**Compounds identified in hindgut samples of farmed Kyphosus hawaiiensis on seaweed diets**

The hindgut of kyphosid sea chubs is where microbes ferment seaweed. These farmed K. hawaiiensis were fed Sargassum (a brown seaweed), Gracilaria (a red seaweed) or a mixture, and the diet groups are pooled here. Compounds in the hindgut samples were named by matching fragment spectra against reference libraries.

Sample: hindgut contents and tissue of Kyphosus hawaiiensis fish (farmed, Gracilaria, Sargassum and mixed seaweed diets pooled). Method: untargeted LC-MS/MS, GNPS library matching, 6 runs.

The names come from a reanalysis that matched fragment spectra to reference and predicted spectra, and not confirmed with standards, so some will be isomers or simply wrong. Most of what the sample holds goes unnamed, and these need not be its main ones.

| Molecule | Runs found in |
| --- | --- |
| Tryptophan | 6/6 |
| Tyrosine | 6/6 |
| Phenylalanine | 4/6 |
| Phenylalanyl-tryptophan | 4/6 |
| Fucoxanthin | 3/6 |
| Xanthurenic acid | 3/6 |
| Adenine | 2/6 |
| Asp-Phe | 2/6 |
| N6-Succinyladenosine | 2/6 |
| Tyr-Tyr | 2/6 |

Xanthurenic acid is a product of tryptophan breakdown through the kynurenine pathway. Fucoxanthin is a brown-algal carotenoid that most likely comes from the Sargassum-containing diets.